Canis lupus LUM – Lumican

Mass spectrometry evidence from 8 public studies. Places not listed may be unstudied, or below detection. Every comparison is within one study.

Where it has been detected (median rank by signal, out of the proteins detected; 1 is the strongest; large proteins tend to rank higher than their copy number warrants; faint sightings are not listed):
mammary tumor: #27 of 2000 (1 study)
mammary gland stroma: #10 of 160 (1 study)
cerebrospinal fluid: #38 of 1000 (1 study)
bone: #26 of 110 (1 study)
blood plasma: #140 of 220 (1 study)

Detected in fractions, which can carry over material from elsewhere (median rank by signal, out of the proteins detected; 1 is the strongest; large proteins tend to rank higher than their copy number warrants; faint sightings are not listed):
cerebrospinal fluid, depleted of abundant proteins: #35 of 1100 (1 study)
cerebrospinal fluid, SEC fraction 4: #49 of 1100 (1 study)
adipose-derived mesenchymal stem cells, culture medium: #36 of 580 (2 studies)
cerebrospinal fluid, SEC fraction 5: #59 of 1200 (1 study)
cerebrospinal fluid, extracellular vesicles: #64 of 1300 (1 study)
distal colon, mucus: #870 of 3600 (1 study)
proximal colon, mucus: #910 of 3200 (1 study)

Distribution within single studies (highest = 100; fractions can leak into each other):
fractions of cerebrospinal fluid: depleted of abundant proteins 100, whole 91, SEC fraction 4 67, SEC fraction 5 48, down to extracellular vesicles 45

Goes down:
laser-capture microdissected stroma of canine simple mammary carcinoma tissue; cancer-associated stroma vs matched normal stroma: 2.7-fold (n=14)

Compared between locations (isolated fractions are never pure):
pooled cerebrospinal fluid from dogs; SEC fraction 3 (EV-enriched) vs intact CSF: 1.8-fold lower (n=3)
pooled cerebrospinal fluid from dogs; SEC fraction 3 vs SEC fraction 4: 2.1-fold lower (n=3)